Babam1 – BRISC and BRCA1-A complex member 1 in Mus musculus

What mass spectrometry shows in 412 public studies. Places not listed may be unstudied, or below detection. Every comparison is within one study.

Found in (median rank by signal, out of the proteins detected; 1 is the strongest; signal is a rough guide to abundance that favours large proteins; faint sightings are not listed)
- lung adenocarcinoma cells; #1100 of 5500 (1 study)
- gonadal white adipocytes; #1600 of 7600 (1 study)
- mast cells; #1600 of 6600 (1 study)
- BMA3.1A7 cells; #1500 of 5500 (1 study)
- pancreatic islets; #1800 of 7200 (4 studies, 980 to 3500)
- peritoneal mast cells; #1500 of 4700 (1 study)
- C2C12 cells; #1700 of 6100 (2 studies, 1600 to 1900)
- activated B cells; #2000 of 7800 (2 studies, 1400 to 2600)
- T cells; #1800 of 6100 (3 studies, 1700 to 3700)
- muscle stem cells; #1800 of 5900 (2 studies, 1300 to 2300)
- spleen T cells; #1300 of 3300 (1 study)
- thymus; #2100 of 7800 (3 studies, 1800 to 3900)
- marginal zone B cells; #1600 of 4900 (1 study)
- B16 cells; #1800 of 5600 (1 study)
- splenic marginal zone B cells; #1600 of 4900 (1 study)
- quadriceps muscle; #1500 of 4200 (2 studies, 910 to 2100)
- CD4+ T cells; #2000 of 7100 (7 studies, 1000 to 3200)
- Hepa 1-6 cells; #1700 of 4500 (1 study)
- naive CD8+ T cells; #1700 of 4700 (2 studies, 1600 to 1900)
- immortalized bone marrow-derived macrophages; #1700 of 4400 (5 studies, 1400 to 3100)
- forebrain; #2200 of 7600 (1 study)
- renal proximal tubule cells; #1200 of 2000 (1 study)
- bone marrow-derived macrophages; #2100 of 6200 (8 studies, middle half 1500 to 2700)
- Neuro-2a cells; #2200 of 6900 (3 studies, 1200 to 2900)
- B cells; #2100 of 6000 (3 studies, 1800 to 3800)
- cardiac outflow tract; #2100 of 6200 (1 study)
- bEnd.3 cells; #2000 of 5600 (1 study)
- epididymal white adipose tissue; #2300 of 6700 (2 studies, 2100 to 2400)
- spinal cord stem cell cultures; #2400 of 7700 (1 study)
- AML cells; #2100 of 5600 (1 study)
- Hoxb8-derived macrophages; #2000 of 5100 (2 studies, 1900 to 2100)
- spinal cord macrophages; #2500 of 8400 (1 study)
- bone marrow; #2500 of 7600 (2 studies, 2000 to 2900)
- IMG microglial cells; #2500 of 7700 (2 studies, 1900 to 3100)
- microglia; #2300 of 6300 (7 studies, 1600 to 3500)
- peripheral nerve; #1600 of 2900 (1 study)
- MutuDC cells; #2300 of 6400 (1 study)
- intestine; #2500 of 7800 (2 studies, 2200 to 2900)
- subcutaneous white adipose tissue; #2300 of 6100 (3 studies, 1800 to 2700)
- podocytes; #2500 of 7400 (1 study)
- pancreas; #2600 of 7400 (2 studies, 1800 to 3300)
- Paneth cells; #2000 of 4600 (1 study)
- lung neutrophils; #1900 of 4200 (1 study)
- peritoneal exudate cells; #2100 of 4700 (1 study)
- Paneth cells (Mus musculus with Salmonella enterica); #2000 of 4600 (1 study)
- hepatocytes; #2200 of 5300 (4 studies, 890 to 3900)
- CGR8 cells; #2300 of 6000 (1 study)
- reticulocytes; #1400 of 2000 (1 study)
- activated T cells; #1400 of 2300 (1 study)
- natural killer cells; #2000 of 4600 (2 studies, 2000 to 2100)
- γδT17 cells; #2400 of 6100 (1 study)
- embryonic cerebral cortex; #2400 of 6200 (2 studies, 1900 to 2900)
- LLC cells; #2300 of 5500 (1 study)
- synovial fluid cells; #1700 of 3100 (1 study)
- lens fiber cells; #1500 of 2300 (1 study)
- gonadal adipose tissue; #2500 of 6400 (1 study)
- Hoxb8 progenitor cells; #2200 of 4800 (1 study)
- kidney; #2600 of 6600 (12 studies, middle half 2200 to 3100)
- CD8+ T cells; #2600 of 6700 (12 studies, middle half 2200 to 2900)
- pericytes; #2200 of 5000 (1 study)
- calvarial osteoblasts; #2200 of 4800 (1 study)
- lung fibroblasts; #2700 of 7100 (1 study)
- 3T3-L1 adipocytes; #1800 of 3000 (1 study)
- muscle-tendon junction; #1900 of 3400 (1 study)
- spleen; #2700 of 7000 (10 studies, middle half 2200 to 3200)
- tenocytes; #2600 of 6200 (1 study)
- blood progenitor cells; #3000 of 8300 (1 study)
- activated CD4+ T cells; #2200 of 4600 (2 studies, 2100 to 2400)
- mammary tumor cells; #1700 of 2700 (1 study)
- peritoneal macrophages; #2700 of 6800 (1 study)
- cultured microglia; #2800 of 7000 (1 study)
- soleus muscle; #2300 of 4900 (4 studies, 2200 to 2300)
- bone marrow neutrophils; #2100 of 4000 (3 studies, 1400 to 2200)
- Hoxb8-FL cells; #1700 of 2600 (1 study)
- primary myoblasts; #2600 of 6000 (1 study)
- leukemia stem cells; #2600 of 6100 (2 studies, 2200 to 3000)
- spinal cord; #2500 of 5400 (2 studies, 1700 to 3200)
- bone marrow monocytes; #2200 of 4100 (1 study)
- naive CD4+ T cells; #2200 of 4200 (2 studies, 1400 to 3000)
- heart left ventricle; #2300 of 4600 (2 studies, 2100 to 2500)
- spermatogonia; #2900 of 7300 (1 study)
- liver sinusoidal endothelial cells; #2800 of 6500 (1 study)
- lens; #1900 of 3100 (2 studies)
- left atrium; #2500 of 5500 (1 study)
- preosteoclasts; #2600 of 5600 (1 study)
- lymph node T cells; #2900 of 7000 (1 study)
- thalamus; #3200 of 8800 (1 study)
- brown adipose tissue; #2500 of 5300 (6 studies, 1700 to 4000)
- blood basophils; #2100 of 3700 (1 study)
- J774A.1 cells; #2700 of 5900 (1 study)
- MII oocytes; #2500 of 5200 (2 studies, 2200 to 2900)
- BV-2 cells; #2800 of 6200 (3 studies, 2000 to 3500)
- bone marrow-derived dendritic cells (Mus musculus with Murine coronavirus); #1800 of 2600 (1 study)
- astrocytes; #2800 of 6200 (1 study)
- round spermatids; #2800 of 6100 (2 studies, 2700 to 2800)
- right atrium; #2600 of 5500 (1 study)
- liver; #2600 of 5400 (56 studies, middle half 2200 to 3000)
- primary hepatocytes; #2500 of 4900 (2 studies, 2000 to 3000)
- lineage-negative bone marrow cells; #2300 of 4000 (1 study)
- prefrontal cortex; #2700 of 5600 (4 studies, 2300 to 2800)
- liver-recruited macrophages; #2400 of 4600 (1 study)
- ovary; #3000 of 6900 (2 studies, 2600 to 3400)
- large intestine; #3100 of 7300 (1 study)
- lung tumor; #2700 of 5500 (1 study)
- RAW264.7 cells (Mus musculus with Streptococcus suis); #1900 of 2800 (1 study)
- cytotoxic T cells; #3000 of 6600 (5 studies, 2500 to 3200)
- glomerulus; #2900 of 6100 (3 studies, 1000 to 2900)
- hematopoietic progenitor cells; #3000 of 6600 (1 study)
- spermatocytes; #3100 of 7000 (1 study)
- pancreatic epithelial cells; #2700 of 5400 (1 study)
- hypothalamus; #2900 of 6300 (5 studies, 1100 to 3700)
- cerebral cortex; #3100 of 6900 (6 studies, 1600 to 3400)
- late 2-cell embryo; #2700 of 5200 (2 studies, 2400 to 3000)
- bone marrow-derived dendritic cells; #2100 of 3200 (1 study)
- kidney tubules; #2900 of 6100 (2 studies, 2600 to 3200)
- brain; #2900 of 6000 (24 studies, middle half 2600 to 3600)
- mini-oocytes; #2900 of 6000 (1 study)
- paw skin; #3100 of 6900 (2 studies, 2900 to 3300)
- embryonic fibroblasts; #3000 of 6400 (15 studies, middle half 2600 to 3700)
- glomeruli; #3700 of 9700 (1 study)
- fibroblasts; #3000 of 6400 (2 studies, 2700 to 3400)
- cortical neurons; #3000 of 6000 (5 studies, 2200 to 3300)
- Hoxb8-derived neutrophils; #2400 of 3900 (1 study)
- intestinal crypts; #2400 of 4100 (1 study)
- skeletal muscle; #2400 of 3800 (7 studies, 1700 to 3700)
- pancreatic cancer cells; #3200 of 7100 (1 study)
- tendon; #2300 of 3600 (1 study)
- proximal colon; #3000 of 5900 (1 study)
- stomach; #3400 of 7700 (3 studies, 2800 to 3400)
- ileum; #3000 of 6100 (1 study)
- spleen B cells; #3000 of 5900 (2 studies, 2700 to 3300)
- sciatic nerve; #3100 of 6400 (5 studies, 1800 to 3300)
- right ventricle; #2800 of 5000 (2 studies, 2600 to 3000)
- Ba/F3 cells; #2900 of 5300 (2 studies, 2700 to 3000)
- C2C12 myotubes; #2900 of 5400 (2 studies, 2400 to 3300)
- cancer-associated fibroblasts; #2900 of 5500 (1 study)
- mIMCD-3 cells; #2800 of 5100 (2 studies, 2800 to 2900)
- gastric epithelial cells; #2600 of 4400 (1 study)
- hippocampus; #2900 of 5500 (19 studies, middle half 2500 to 4100)
- heart; #2700 of 4800 (14 studies, middle half 2400 to 2900)
- brain endothelial cells; #3000 of 5500 (3 studies, 1700 to 3000)
- late 1-cell embryo; #2900 of 5200 (2 studies)
- corpus callosum; #2900 of 5100 (2 studies, 2200 to 3600)
- NIH-3T3 cells; #3000 of 5700 (5 studies, 2300 to 3200)
- reprogrammed hepatocytes; #2500 of 3800 (1 study)
- testis; #3700 of 8400 (3 studies, 2200 to 4700)
- Th2 cells; #3400 of 7200 (2 studies)
- neural retina; #3200 of 6200 (2 studies, 2800 to 3600)
- lung; #3300 of 6800 (10 studies, middle half 2700 to 4000)
- nucleus accumbens; #3000 of 5400 (1 study)
- forebrain excitatory neurons; #2800 of 4700 (1 study)
- muscle; #2400 of 3500 (1 study)
- skin fibroblasts; #3000 of 5400 (1 study)
- distal colon; #3200 of 6000 (1 study)
- osteoclasts; #2400 of 3500 (1 study)
- retinal progenitor cells; #2800 of 4700 (1 study)
- small intestine; #3200 of 6000 (2 studies, 2800 to 3600)
- pluripotent stem cells; #3500 of 7000 (1 study)
- anterior presomitic mesoderm; #3600 of 7500 (1 study)
- bone marrow inflammatory monocytes; #3400 of 6700 (1 study)
- striatum; #3400 of 6700 (4 studies, 2000 to 4500)
- splenic red pulp macrophages; #3300 of 6400 (1 study)
- posterior presomitic mesoderm; #3600 of 7400 (1 study)
- cortico-hippocampal neurons; #2600 of 4000 (1 study)
- RAW264.7 cells; #3100 of 5300 (3 studies, 1900 to 3200)
- embryonic stem cells; #3300 of 6100 (13 studies, middle half 3100 to 3800)
- colon epithelial cells; #3500 of 6800 (3 studies, 2700 to 4700)
- somites; #3700 of 7500 (1 study)
- colon epithelium (Mus musculus with Citrobacter rodentium); #3400 of 6300 (1 study)
- cecum; #2800 of 4200 (1 study)
- retina; #3700 of 7300 (3 studies, 3100 to 4900)
- gastrocnemius muscle; #2800 of 4100 (3 studies, 2300 to 3000)
- CLU177 cells; #2800 of 4100 (1 study)
- left ventricle; #3100 of 4900 (3 studies, 2800 to 3100)
- preCFU-E bone marrow progenitors; #2900 of 4400 (1 study)
- activated splenocytes; #3200 of 5000 (1 study)
- cerebellum; #3600 of 6500 (4 studies, 2500 to 3800)
- Th17 cells; #3500 of 6000 (1 study)
- primary neurons; #4300 of 9200 (1 study)
- B16-F10 cells; #3900 of 7400 (1 study)
- immortalized macrophages; #3200 of 4900 (1 study)
- colon; #4000 of 7500 (5 studies, 1200 to 4200)
- subcutaneous adipose tissue; #4300 of 8700 (1 study)
- visceral adipose tissue; #4300 of 8700 (1 study)
- adipose tissue; #3700 of 6500 (1 study)
- dorsal root ganglion; #4400 of 8800 (2 studies, 4200 to 4600)
- MH22a cells; #3700 of 6300 (1 study)
- hepatoma cells; #4400 of 8600 (1 study)
- LM3 cells; #3700 of 5800 (1 study)
- N9 microglia; #4000 of 6300 (1 study)
- hippocampal neurons; #4300 of 7300 (2 studies, 3600 to 4900)
- head; #3800 of 5800 (1 study)
- femur; #4100 of 6200 (1 study)
- NSC-34 cells; #4100 of 6300 (1 study)
- forearm bone; #4200 of 6400 (1 study)
- cortical astrocytes; #4300 of 6500 (1 study)
- cortex; #4400 of 6700 (1 study)
- embryo head; #4600 of 7400 (1 study)
- kidney glomerulus; #5100 of 8800 (1 study)
- intestinal epithelial cells; #4800 of 7300 (1 study)
- ML-1 cells; #4800 of 7000 (1 study)

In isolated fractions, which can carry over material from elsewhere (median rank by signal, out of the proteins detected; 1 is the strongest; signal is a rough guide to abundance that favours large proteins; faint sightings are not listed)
- bone marrow neutrophils, neutrophil extracellular traps; #1200 of 4600 (1 study)
- cerebral cortex, cytosol; #1700 of 8200 (1 study)
- hippocampus, cytosol; #1600 of 7800 (1 study)
- bone marrow, cytoplasm; #1600 of 7300 (1 study)
- C2C12 cells, cytoplasm; #1700 of 6900 (1 study)
- gonadal white adipocytes, culture medium; #2000 of 6900 (1 study)

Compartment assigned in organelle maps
- cytoplasm; liver

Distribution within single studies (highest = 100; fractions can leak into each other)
- fractions of neural stem cells: cytosol 100, whole 54, nucleus 33
- fractions of 4T1 cells: large extracellular vesicles 100, 2800 g pellet 95, blebbisomes 40, small extracellular vesicles 28, down to motile vesicles 8

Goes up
- XO vs XX wild type [female 1.8 XX mouse embryonic stem cells]: 1.6x (n=6)
- 4 weeks high-fat diet then 4 weeks chow vs 8 weeks regular chow [epididymal visceral white adipose tissue of mice]: quantified only in HFD then chow (n=5)
- medium from Atg7 knockout adipocytes vs medium from wild type adipocytes, both on high-fat diet [medium conditioned for 24 h by gonadal white adipose tissue adipocytes from high-fat-diet-fed mice]: 1.6x (n=4)
- heterozygous Chchd10 mutant knock-in vs wild type [heart tissue of mice]: 1.4x (n=4)
- Barth syndrome model vs wild type, both given solvent [heart tissue of mice]: quantified only in Barth model (n=3)
- hepatocyte-specific Atg7 knockout vs control [cytoplasmic fraction of livers from 3-month-old C57BL/6 mice]: 1.8x
- hepatocyte Atg7 knockout with p62 S351A vs control [cytoplasmic fraction of livers from 3-month-old C57BL/6 mice]: 1.8x

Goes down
- anti-IgM + anti-CD40 (40 h) vs naive [B cells purified from lymph nodes of adult C57BL/6 mice]: 1.5x (n=3)
- CD3/CD28 stimulation for 48 h vs not stimulated, Foxk1 knockout [CD8+ T cells from wild-type mice]: 1.7x (n=4)
- CYLD-deficient vs wild-type, day 4 of reprogramming [mouse embryonic fibroblasts and early iPSC colonies during reprogramming with Yamanaka factors]: 1.6x (n=3)
- serum/LIF steady state vs 2iL ground state [mouse E14Tg2a embryonic stem cells]: 1.7x (n=3)
- lanifibranor (30 mg/kg, 21 days) vs vehicle [liver of female Lal-/- (lysosomal acid lipase-deficient) mice]: 1.8x (n=4)
- postnatal day 5 vs day 2 [oocytes isolated from mouse ovaries]: 1.6x (n=6)
- 24 h 2D culture of primary hepatocytes vs whole liver [primary hepatocytes isolated from liver of adult male C57BL/6NTac mice and 2D-cultured vs liver of adult male C57BL/6NTac mice]: 3.7x (n=8)
- IFN-γ and LPS (24 h) vs untreated [mouse RAW264.7 macrophage cell line]: 2.4x (n=3, technical repeats)

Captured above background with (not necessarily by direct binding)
- ATG7(2) pull-down vs empty vector pull-down [anti-FLAG pull-downs from Atg7 knockout mouse embryonic fibroblasts]: 3.3x (n=3)
- R3 peptide pull-down vs A3 control peptide pull-down [pull-downs with biotinylated peptides from sciatic nerve axoplasm of mice]: quantified only in R3 peptide (n=3)
- Flag-EZH1 pull-down vs untagged control [anti-FLAG pull-downs from testis nuclear extracts of adult mice]: quantified only in EZH1-Flag (n=3)

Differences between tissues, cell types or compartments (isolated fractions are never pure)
- MoVes vs large EVs [extracellular vesicles from mouse 4T1 breast cancer cells]: 14x lower (n=3)
- nucleus vs whole cell input [mouse neural stem cells]: 1.6x lower (n=4)
- nucleus vs cytosol [mouse neural stem cells]: 3.1x lower (n=4)
- sorted mast cells vs total peritoneal exudate cells [Mus musculus]: 2.2x higher (n=6)
- thymus vs spleen [Mus musculus]: 2x lower (n=3)

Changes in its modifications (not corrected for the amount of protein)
- S48 phosphorylation (Q3UI43): high KCl (56 mM, 5 min) vs low KCl (5.6 mM, 5 min) [cultured hippocampal neurons from mouse embryos (DIV21)]: 1.9x higher (n=4)
- S53 phosphorylation (Q3UI43): quizartinib (1.5 h) vs untreated [mouse Ba/F3 cells expressing FLT3-ITD with the insertion in the juxtamembrane domain]: 2.1x higher (n=4)
- S53 phosphorylation (Q3UI43): quizartinib (24 h) vs untreated [mouse Ba/F3 cells expressing FLT3-ITD with the insertion in the juxtamembrane domain]: 1.8x higher (n=4)